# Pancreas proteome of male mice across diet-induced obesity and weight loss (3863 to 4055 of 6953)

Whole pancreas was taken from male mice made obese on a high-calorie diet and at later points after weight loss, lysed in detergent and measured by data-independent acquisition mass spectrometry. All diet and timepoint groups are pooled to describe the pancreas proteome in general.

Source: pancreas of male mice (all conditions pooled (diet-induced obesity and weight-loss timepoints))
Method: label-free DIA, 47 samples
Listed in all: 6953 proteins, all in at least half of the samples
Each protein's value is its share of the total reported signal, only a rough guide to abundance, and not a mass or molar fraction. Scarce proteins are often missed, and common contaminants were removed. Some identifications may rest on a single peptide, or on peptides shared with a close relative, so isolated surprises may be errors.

| rank | gene | protein id | description | share (ppm) | detected in |
| --- | --- | --- | --- | --- | --- |
| 3863 | Sbf1 | Q6ZPE2 | Myotubularin-related protein 5 | 10 | 47/47 |
| 3864 | Enah | Q03173 | Protein enabled homolog | 10 | 47/47 |
| 3865 | Bcl7a | Q9CXE2 | B-cell CLL/lymphoma 7 protein family member A | 10 | 47/47 |
| 3866 | Utp4 | Q8R2N2 | U3 small nucleolar RNA-associated protein 4 homolog | 10 | 47/47 |
| 3867 | Piwil4 | Q8CGT6 | Piwi-like protein 4 | 10 | 46/47 |
| 3868 | Gga3 | Q8BMI3 | ADP-ribosylation factor-binding protein GGA3 | 10 | 47/47 |
| 3869 | Septin8 | Q8CHH9 | Septin-8 | 10 | 47/47 |
| 3870 | Hars2 | Q99KK9 | Histidine--tRNA ligase, mitochondrial | 10 | 47/47 |
| 3871 | Mtfr1l | Q9CWE0 | Mitochondrial fission regulator 1-like | 10 | 47/47 |
| 3872 | Alg13 | Q9D8C3 | UDP-N-acetylglucosamine transferase subunit ALG13 | 10 | 47/47 |
| 3873 | Mmab | Q9D273 | Corrinoid adenosyltransferase MMAB | 10 | 47/47 |
| 3874 | Tmem30a | Q8VEK0 | Cell cycle control protein 50A | 10 | 47/47 |
| 3875 | Noc3l | Q8VI84 | Nucleolar complex protein 3 homolog | 10 | 47/47 |
| 3876 | Lrrc1 | Q80VQ1 | Leucine-rich repeat-containing protein 1 | 10 | 47/47 |
| 3877 | Cstf3 | Q99LI7 | Cleavage stimulation factor subunit 3 | 10 | 47/47 |
| 3878 | Psen1 | P49769 | Presenilin-1 | 10 | 47/47 |
| 3879 | Stard7 | Q8R1R3 | StAR-related lipid transfer protein 7, mitochondrial | 10 | 47/47 |
| 3880 | Tprg1l | Q9DBS2 | Tumor protein p63-regulated gene 1-like protein | 10 | 47/47 |
| 3881 | Tmem143 | Q8VD26 | Transmembrane protein 143 | 10 | 47/47 |
| 3882 | Myo1e | E9Q634 | Unconventional myosin-Ie | 10 | 47/47 |
| 3883 | Pum1 | Q80U78 | Pumilio homolog 1 | 10 | 47/47 |
| 3884 | B3galt4 | Q9Z0F0 | Beta-1,3-galactosyltransferase 4 | 10 | 47/47 |
| 3885 | Dock5 | B2RY04 | Dedicator of cytokinesis protein 5 | 10 | 47/47 |
| 3886 | Nectin2 | P32507 | Nectin-2 | 10 | 47/47 |
| 3887 | Cwf19l1 | Q8CI33 | CWF19-like protein 1 | 10 | 47/47 |
| 3888 | Pigt | Q8BXQ2 | GPI-anchor transamidase component PIGT | 10 | 47/47 |
| 3889 | Zcchc8 | Q9CYA6 | Zinc finger CCHC domain-containing protein 8 | 10 | 47/47 |
| 3890 | Polr1a | O35134 | DNA-directed RNA polymerase I subunit RPA1 | 10 | 47/47 |
| 3891 | Ppp1r1b | Q60829 | Protein phosphatase 1 regulatory subunit 1B | 10 | 47/47 |
| 3892 | Naa20 | P61600 | N-alpha-acetyltransferase 20 | 10 | 47/47 |
| 3893 | Smad3 | Q8BUN5 | Mothers against decapentaplegic homolog 3 | 10 | 47/47 |
| 3894 | Romo1 | P60603 | Reactive oxygen species modulator 1 | 10 | 47/47 |
| 3895 | Cpa3 | P15089 | Mast cell carboxypeptidase A | 10 | 47/47 |
| 3896 | Rrp15 | Q9CYX7 | RRP15-like protein | 10 | 47/47 |
| 3897 | Abcc9 | P70170 | ATP-binding cassette sub-family C member 9 | 10 | 46/47 |
| 3898 | Trip12 | G5E870 | E3 ubiquitin-protein ligase TRIP12 | 10 | 47/47 |
| 3899 | Chchd6 | Q91VN4 | MICOS complex subunit Mic25 | 10 | 47/47 |
| 3900 | Hgsnat | Q3UDW8 | Heparan-alpha-glucosaminide N-acetyltransferase | 10 | 47/47 |
| 3901 | Ptgis | O35074 | Prostacyclin synthase | 10 | 47/47 |
| 3902 | Dst | Q91ZU6 | Dystonin | 10 | 47/47 |
| 3903 | Oxnad1 | Q8VE38 | Oxidoreductase NAD-binding domain-containing protein 1 | 9.9 | 47/47 |
| 3904 | Tmem65 | Q4VAE3 | Transmembrane protein 65 | 9.9 | 47/47 |
| 3905 | Mrpl14 | Q9D1I6 | Large ribosomal subunit protein uL14m | 9.9 | 47/47 |
| 3906 | Top3b | Q9Z321 | DNA topoisomerase 3-beta-1 | 9.9 | 47/47 |
| 3907 | Srd5a3 | Q9WUP4 | Polyprenal reductase | 9.9 | 47/47 |
| 3908 | Bsdc1 | Q80Y55 | BSD domain-containing protein 1 | 9.9 | 47/47 |
| 3909 | Pfn2 | Q9JJV2 | Profilin-2 | 9.9 | 47/47 |
| 3910 | Trmt1 | Q3TX08 | tRNA (guanine(26)-N(2))-dimethyltransferase | 9.9 | 47/47 |
| 3911 | Tmem35b | Q3U0Y2 | Transmembrane protein 35B | 9.9 | 44/47 |
| 3912 | Atp9b | P98195 | Probable phospholipid-transporting ATPase IIB | 9.9 | 47/47 |
| 3913 | Lsp1 | P19973 | Lymphocyte-specific protein 1 | 9.9 | 47/47 |
| 3914 | Syngap1 | F6SEU4 | Ras/Rap GTPase-activating protein SynGAP | 9.9 | 28/47 |
| 3915 | As3mt | Q91WU5 | Arsenite methyltransferase | 9.9 | 47/47 |
| 3916 | Aldh1b1 | Q9CZS1 | Aldehyde dehydrogenase X, mitochondrial | 9.9 | 47/47 |
| 3917 | Tsc22d1 | P62500 | TSC22 domain family protein 1 | 9.9 | 47/47 |
| 3918 | Gid8 | Q9D7M1 | Glucose-induced degradation protein 8 homolog | 9.9 | 47/47 |
| 3919 | Nudt16l1 | Q8VHN8 | Tudor-interacting repair regulator protein | 9.9 | 47/47 |
| 3920 | Slc16a6 | B1AT66 | Monocarboxylate transporter 7 | 9.9 | 46/47 |
| 3921 | Cyp4f3 | Q99N16 | Cytochrome P450 4F3 | 9.9 | 47/47 |
| 3922 | Eml6 | Q5SQM0 | Echinoderm microtubule-associated protein-like 6 | 9.9 | 38/47 |
| 3923 | Rrp9 | Q91WM3 | U3 small nucleolar RNA-interacting protein 2 | 9.9 | 47/47 |
| 3924 | Nudt22 | Q9DD16 | Uridine diphosphate glucose pyrophosphatase NUDT22 | 9.8 | 47/47 |
| 3925 | Ube2r2 | Q6ZWZ2 | Ubiquitin-conjugating enzyme E2 R2 | 9.8 | 47/47 |
| 3926 | Klc1 | O88447 | Kinesin light chain 1 | 9.8 | 47/47 |
| 3927 | Slc52a3 | Q9D6X5 | Solute carrier family 52, riboflavin transporter, member 3 | 9.8 | 46/47 |
| 3928 | Stag2 | O35638 | Cohesin subunit SA-2 | 9.8 | 47/47 |
| 3929 | Pltp | P55065 | Phospholipid transfer protein | 9.8 | 47/47 |
| 3930 | Fsip2 | A2ARZ3 | Fibrous sheath-interacting protein 2 | 9.8 | 47/47 |
| 3931 | Nfkb1 | P25799 | Nuclear factor NF-kappa-B p105 subunit | 9.8 | 47/47 |
| 3932 | Ppig | A2AR02 | Peptidyl-prolyl cis-trans isomerase G | 9.8 | 47/47 |
| 3933 | Ptpmt1 | Q66GT5 | Phosphatidylglycerophosphatase and protein-tyrosine phosphatase 1 | 9.8 | 47/47 |
| 3934 | Kif3a | P28741 | Kinesin-like protein KIF3A | 9.8 | 47/47 |
| 3935 | Cdk9 | Q99J95 | Cyclin-dependent kinase 9 | 9.8 | 47/47 |
| 3936 | Ddx27 | Q921N6 | Probable ATP-dependent RNA helicase DDX27 | 9.8 | 47/47 |
| 3937 | Rabif | Q91X96 | Guanine nucleotide exchange factor MSS4 | 9.8 | 47/47 |
| 3938 | Slc44a2 | Q8BY89 | Choline transporter-like protein 2 | 9.8 | 47/47 |
| 3939 | Rdh13 | Q8CEE7 | Retinol dehydrogenase 13 | 9.8 | 47/47 |
| 3940 | mt-Nd3 | P03899 | NADH-ubiquinone oxidoreductase chain 3 | 9.8 | 47/47 |
| 3941 | Rap2b | P61226 | Ras-related protein Rap-2b | 9.8 | 47/47 |
| 3942 | Agmo | Q8BS35 | Alkylglycerol monooxygenase | 9.8 | 47/47 |
| 3943 | Trmt6 | Q8CE96 | tRNA (adenine(58)-N(1))-methyltransferase non-catalytic subunit TRM6 | 9.8 | 47/47 |
| 3944 | Dhx32 | Q8BZS9 | Putative pre-mRNA-splicing factor ATP-dependent RNA helicase DHX32 | 9.8 | 47/47 |
| 3945 | Alkbh5 | Q3TSG4 | RNA demethylase ALKBH5 | 9.8 | 47/47 |
| 3946 | Qtrt2 | B8ZXI1 | Queuine tRNA-ribosyltransferase accessory subunit 2 | 9.8 | 47/47 |
| 3947 | Prxl2b | Q9DB60 | Prostamide/prostaglandin F synthase | 9.8 | 47/47 |
| 3948 | Ppp4r1 | Q8K2V1 | Serine/threonine-protein phosphatase 4 regulatory subunit 1 | 9.7 | 47/47 |
| 3949 | S100a9 | P31725 | Protein S100-A9 | 9.7 | 47/47 |
| 3950 | Smarcd2 | Q99JR8 | SWI/SNF-related matrix-associated actin-dependent regulator of chromatin subfamily D member 2 | 9.7 | 47/47 |
| 3951 | Map2k6 | P70236 | Dual specificity mitogen-activated protein kinase kinase 6 | 9.7 | 47/47 |
| 3952 | Ahsa2 | Q8N9S3 | Activator of 90 kDa heat shock protein ATPase homolog 2 | 9.7 | 47/47 |
| 3953 | Nfasc | Q810U3 | Neurofascin | 9.7 | 47/47 |
| 3954 | Sptlc1 | O35704 | Serine palmitoyltransferase 1 | 9.7 | 47/47 |
| 3955 | Lsr | Q99KG5 | Lipolysis-stimulated lipoprotein receptor | 9.7 | 47/47 |
| 3956 | Tle3 | Q08122 | Transducin-like enhancer protein 3 | 9.7 | 47/47 |
| 3957 | Yap1 | P46938 | Transcriptional coactivator YAP1 | 9.7 | 47/47 |
| 3958 | Egfr | Q01279 | Epidermal growth factor receptor | 9.7 | 47/47 |
| 3959 | Casp6 | O08738 | Caspase-6 | 9.7 | 47/47 |
| 3960 | Endod1 | Q8C522 | Endonuclease domain-containing 1 protein | 9.7 | 47/47 |
| 3961 | Fabp2 | P55050 | Fatty acid-binding protein, intestinal | 9.7 | 47/47 |
| 3962 | Gusb | P12265 | Beta-glucuronidase | 9.7 | 47/47 |
| 3963 | Mrps30 | Q9D0G0 | Large ribosomal subunit protein mL65 | 9.7 | 47/47 |
| 3964 | Slc35f6 | Q8VE96 | Solute carrier family 35 member F6 | 9.7 | 47/47 |
| 3965 | Clasp1 | Q80TV8 | CLIP-associating protein 1 | 9.7 | 47/47 |
| 3966 | Spta1 | P08032 | Spectrin alpha chain, erythrocytic 1 | 9.7 | 47/47 |
| 3967 | Lactb | Q9EP89 | Serine beta-lactamase-like protein LACTB, mitochondrial | 9.7 | 47/47 |
| 3968 | Abr | Q5SSL4 | Active breakpoint cluster region-related protein | 9.7 | 47/47 |
| 3969 | Cdc42bpg | Q80UW5 | Serine/threonine-protein kinase MRCK gamma | 9.7 | 47/47 |
| 3970 | Nrxn3 | Q6P9K9 | Neurexin-3 | 9.7 | 41/47 |
| 3971 | Rptor | Q8K4Q0 | Regulatory-associated protein of mTOR | 9.6 | 47/47 |
| 3972 | Dnajc12 | Q9R022 | DnaJ homolog subfamily C member 12 | 9.6 | 47/47 |
| 3973 | Lipa | Q9Z0M5 | Lysosomal acid lipase/cholesteryl ester hydrolase | 9.6 | 47/47 |
| 3974 | Slc9a7 | Q8BLV3 | Sodium/hydrogen exchanger 7 | 9.6 | 47/47 |
| 3975 | Gatc | Q8CBY0 | Glutamyl-tRNA(Gln) amidotransferase subunit C, mitochondrial | 9.6 | 47/47 |
| 3976 | Arl6ip4 | Q9JM93 | ADP-ribosylation factor-like protein 6-interacting protein 4 | 9.6 | 47/47 |
| 3977 | Selenoo | Q9DBC0 | Protein adenylyltransferase SelO, mitochondrial | 9.6 | 47/47 |
| 3978 | Cib1 | Q9Z0F4 | Calcium and integrin-binding protein 1 | 9.6 | 47/47 |
| 3979 | Chac2 | Q9CQG1 | Putative glutathione-specific gamma-glutamylcyclotransferase 2 | 9.6 | 47/47 |
| 3980 | Klhdc4 | Q921I2 | Kelch domain-containing protein 4 | 9.6 | 47/47 |
| 3981 | Slc29a1 | Q9JIM1 | Equilibrative nucleoside transporter 1 | 9.6 | 47/47 |
| 3982 | Stk4 | Q9JI11 | Serine/threonine-protein kinase 4 | 9.6 | 47/47 |
| 3983 | Tlcd4 | Q8CGF5 | TLC domain-containing protein 4 | 9.6 | 47/47 |
| 3984 | Slc35f5 | Q8R314 | Solute carrier family 35 member F5 | 9.6 | 47/47 |
| 3985 | Dnajc8 | Q6NZB0 | DnaJ homolog subfamily C member 8 | 9.5 | 47/47 |
| 3986 | Fhit | O89106 | Bis(5'-adenosyl)-triphosphatase | 9.5 | 47/47 |
| 3987 | Mospd2 | Q9CWP6 | Motile sperm domain-containing protein 2 | 9.5 | 47/47 |
| 3988 | Scoc | Q78YZ6 | Short coiled-coil protein | 9.5 | 47/47 |
| 3989 | Plekhj1 | Q9D240 | Pleckstrin homology domain-containing family J member 1 | 9.5 | 45/47 |
| 3990 | Ptprc | P06800 | Receptor-type tyrosine-protein phosphatase C | 9.5 | 47/47 |
| 3991 | Parp9 | Q8CAS9 | Protein mono-ADP-ribosyltransferase PARP9 | 9.5 | 47/47 |
| 3992 | Stat6 | P52633 | Signal transducer and transcription activator 6 | 9.5 | 47/47 |
| 3993 | Sphk2 | Q9JIA7 | Sphingosine kinase 2 | 9.5 | 47/47 |
| 3994 | Scd1 | P13516 | Acyl-CoA desaturase 1 | 9.5 | 47/47 |
| 3995 | Wdr18 | Q4VBE8 | WD repeat-containing protein 18 | 9.5 | 47/47 |
| 3996 | Alg6 | Q3TAE8 | Dolichyl pyrophosphate Man9GlcNAc2 alpha-1,3-glucosyltransferase | 9.5 | 47/47 |
| 3997 | Smc2 | Q8CG48 | Structural maintenance of chromosomes protein 2 | 9.5 | 47/47 |
| 3998 | Higd1a | Q9JLR9 | HIG1 domain family member 1A, mitochondrial | 9.5 | 47/47 |
| 3999 | Retreg3 | Q9CQV4 | Reticulophagy regulator 3 | 9.5 | 47/47 |
| 4000 | Cnot11 | Q9CWN7 | CCR4-NOT transcription complex subunit 11 | 9.5 | 47/47 |
| 4001 | Fbln5 | Q9WVH9 | Fibulin-5 | 9.5 | 47/47 |
| 4002 | Dpf2 | Q61103 | Zinc finger protein ubi-d4 | 9.5 | 47/47 |
| 4003 | Cggbp1 | Q8BHG9 | CGG triplet repeat-binding protein 1 | 9.5 | 47/47 |
| 4004 | Lrrc40 | Q9CRC8 | Leucine-rich repeat-containing protein 40 | 9.4 | 47/47 |
| 4005 | Tmem131 | O70472 | Transmembrane protein 131 | 9.4 | 47/47 |
| 4006 | Tjp3 | Q9QXY1 | Tight junction protein ZO-3 | 9.4 | 47/47 |
| 4007 | Mcat | Q8R3F5 | Malonyl-CoA-acyl carrier protein transacylase, mitochondrial | 9.4 | 47/47 |
| 4008 | Brsk2 | Q69Z98 | Serine/threonine-protein kinase BRSK2 | 9.4 | 47/47 |
| 4009 | Chmp6 | P0C0A3 | Charged multivesicular body protein 6 | 9.4 | 47/47 |
| 4010 | Brca2 | P97929 | Breast cancer type 2 susceptibility protein homolog | 9.4 | 47/47 |
| 4011 | Kiaa1210 | E9Q0C6 | Acrosomal protein KIAA1210 | 9.4 | 47/47 |
| 4012 | Micos13 | Q8R404 | MICOS complex subunit MIC13 | 9.4 | 47/47 |
| 4013 | Wdr45 | Q91VM3 | WD repeat domain phosphoinositide-interacting protein 4 | 9.4 | 47/47 |
| 4014 | Rab24 | P35290 | Ras-related protein Rab-24 | 9.4 | 47/47 |
| 4015 | Wdr6 | Q99ME2 | tRNA (34-2'-O)-methyltransferase regulator WDR6 | 9.4 | 47/47 |
| 4016 | Mcrip1 | Q3UGS4 | Mapk-regulated corepressor-interacting protein 1 | 9.4 | 47/47 |
| 4017 | Rbks | Q8R1Q9 | Ribokinase | 9.4 | 47/47 |
| 4018 | Osbpl1a | Q91XL9 | Oxysterol-binding protein-related protein 1 | 9.4 | 47/47 |
| 4019 | Epb41l1 | Q9Z2H5 | Band 4.1-like protein 1 | 9.3 | 47/47 |
| 4020 | Htatip2 | Q9Z2G9 | Protein HTATIP2 | 9.3 | 47/47 |
| 4021 | Fmo5 | P97872 | Flavin-containing monooxygenase 5 | 9.3 | 47/47 |
| 4022 | Q9CRC3 | Q9CRC3 | UPF0235 protein C15orf40 homolog | 9.3 | 47/47 |
| 4023 | Parvb | Q9ES46 | Beta-parvin | 9.3 | 47/47 |
| 4024 | Ndufaf7 | Q9CWG8 | Protein arginine methyltransferase NDUFAF7, mitochondrial | 9.3 | 47/47 |
| 4025 | Irf2bp2 | E9Q1P8 | Interferon regulatory factor 2-binding protein 2 | 9.3 | 47/47 |
| 4026 | Ccny | Q8BGU5 | Cyclin-Y | 9.3 | 47/47 |
| 4027 | Sdsl | Q8R238 | Serine dehydratase-like | 9.3 | 47/47 |
| 4028 | Sat2 | Q6P8J2 | Thialysine N-epsilon-acetyltransferase | 9.3 | 47/47 |
| 4029 | Nelfcd | Q922L6 | Negative elongation factor D | 9.3 | 47/47 |
| 4030 | Oard1 | Q8R5F3 | ADP-ribose glycohydrolase OARD1 | 9.3 | 47/47 |
| 4031 | Gtf2f2 | Q8R0A0 | General transcription factor IIF subunit 2 | 9.3 | 47/47 |
| 4032 | Nup160 | Q9Z0W3 | Nuclear pore complex protein Nup160 | 9.3 | 47/47 |
| 4033 | Nisch | Q80TM9 | Nischarin | 9.3 | 47/47 |
| 4034 | Chkb | O55229 | Choline/ethanolamine kinase | 9.3 | 47/47 |
| 4035 | Mvb12a | Q78HU3 | Multivesicular body subunit 12A | 9.3 | 47/47 |
| 4036 | Clmn | Q8C5W0 | Calmin | 9.3 | 47/47 |
| 4037 | Arg1 | Q61176 | Arginase-1 | 9.3 | 47/47 |
| 4038 | Cnot7 | Q60809 | CCR4-NOT transcription complex subunit 7 | 9.3 | 47/47 |
| 4039 | Mrpl17 | Q9D8P4 | Large ribosomal subunit protein bL17m | 9.2 | 47/47 |
| 4040 | Rab43 | Q8CG50 | Ras-related protein Rab-43 | 9.2 | 47/47 |
| 4041 | Pnkd | Q69ZP3 | Probable thioesterase PNKD | 9.2 | 47/47 |
| 4042 | Mrps2 | Q924T2 | Small ribosomal subunit protein uS2m | 9.2 | 47/47 |
| 4043 | Slain2 | Q8CI08 | SLAIN motif-containing protein 2 | 9.2 | 47/47 |
| 4044 | Lipe | P54310 | Hormone-sensitive lipase | 9.2 | 47/47 |
| 4045 | Coq4 | Q8BGB8 | Ubiquinone biosynthesis protein COQ4 homolog, mitochondrial | 9.2 | 47/47 |
| 4046 | Med22 | Q62276 | Mediator of RNA polymerase II transcription subunit 22 | 9.2 | 46/47 |
| 4047 | Cacfd1 | Q8BG21 | Calcium channel flower homolog | 9.2 | 41/47 |
| 4048 | Chmp5 | Q9D7S9 | Charged multivesicular body protein 5 | 9.2 | 47/47 |
| 4049 | Parp12 | Q8BZ20 | Protein mono-ADP-ribosyltransferase PARP12 | 9.2 | 47/47 |
| 4050 | Pik3r1 | P26450 | Phosphatidylinositol 3-kinase regulatory subunit alpha | 9.2 | 47/47 |
| 4051 | Nes | Q6P5H2 | Nestin | 9.2 | 47/47 |
| 4052 | Dhfr | P00375 | Dihydrofolate reductase | 9.2 | 47/47 |
| 4053 | Mtpap | Q9D0D3 | Poly(A) RNA polymerase, mitochondrial | 9.2 | 47/47 |
| 4054 | Cfh | P06909 | Complement factor H | 9.2 | 47/47 |
| 4055 | Pcnt | P48725 | Pericentrin | 9.2 | 47/47 |